**MOQ_009306, NADP-dependent alcohol hydrogenase, putative in Trypanosoma cruzi [K2LW95]**

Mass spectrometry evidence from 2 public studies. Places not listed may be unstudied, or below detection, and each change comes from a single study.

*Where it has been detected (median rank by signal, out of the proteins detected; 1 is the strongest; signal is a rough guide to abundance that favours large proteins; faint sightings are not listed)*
  cultured cells: no. 480 of 1900 (1 study)
  cultured cells: no. 810 of 3200 (1 study)
  cultured cells (Trypanosoma cruzi with Rattus norvegicus): no. 1400 of 3100 (1 study)

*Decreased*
  metacyclic trypomastigotes vs epimastigotes — Trypanosoma cruzi Sylvio X10 metacyclic trypomastigotes purified from culture vs Trypanosoma cruzi Sylvio X10 epimastigotes from axenic culture — 1.9× (n=4)
  amastigotes vs epimastigotes — Trypanosoma cruzi Sylvio X10 amastigotes purified from infected H9-C2 cardiomyocyte cultures vs Trypanosoma cruzi Sylvio X10 epimastigotes from axenic culture — 1.8× (n=4)
  cell-derived trypomastigotes vs epimastigotes — Trypanosoma cruzi Sylvio X10 cell culture-derived trypomastigotes from infected H9-C2 cardiomyocyte cultures vs Trypanosoma cruzi Sylvio X10 epimastigotes from axenic culture — 3.5× (n=4)